**Homo sapiens SOCS5 (Suppressor of cytokine signaling 5) [O75159]**

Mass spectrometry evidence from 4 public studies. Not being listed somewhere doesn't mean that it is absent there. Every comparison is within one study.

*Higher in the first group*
- elesclomol with CuCl2 vs vehicle (DMSO) [human HT-1080 fibrosarcoma cells]: 2-fold (n=3)
- 8 uM Bortezomib (4 h) vs untreated, proliferative cells [human IMR90 lung fibroblasts]: 2.3-fold (n=4)
- 8 uM Bortezomib (4 h) vs untreated, senescent cells [human IMR90 lung fibroblasts]: 2.1-fold (n=4)
- A-83-01 vs no inhibitor, both with TGFb [human LX2 hepatic stellate cells]: 1.8-fold (n=3)

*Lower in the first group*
- replicative senescent vs proliferative [NP-40-insoluble fraction of human IMR90 lung fibroblasts]: 2.2-fold (n=4)
- replicative senescent vs proliferative, both ATP-supplemented [NP-40-insoluble fraction of human IMR90 lung fibroblasts]: 2.4-fold (n=4)
- replicative senescent vs proliferative [total lysate of human IMR90 lung fibroblasts]: 1.9-fold (n=4)
- DMAG-17 (3 days) vs untreated [proliferative early-passage human IMR90 lung fibroblasts]: 2.2-fold (n=3)
- replicative senescence vs proliferative, both treated with 8 uM Bortezomib for 4 h [human IMR90 lung fibroblasts]: 1.6-fold (n=4)

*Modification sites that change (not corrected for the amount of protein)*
- S160 phosphorylation (O75159): 10% serum (10 min) vs untreated [human cardiac myocytes (HCM) in culture]: 3.1-fold higher (n=4)
- S46 phosphorylation (O75159): 10% serum (10 min) vs untreated [human cardiac myocytes (HCM) in culture]: 5.8-fold higher (n=4)
- Y156 phosphorylation (O75159): 10% serum (10 min) vs untreated [human cardiac myocytes (HCM) in culture]: 13-fold higher (n=4)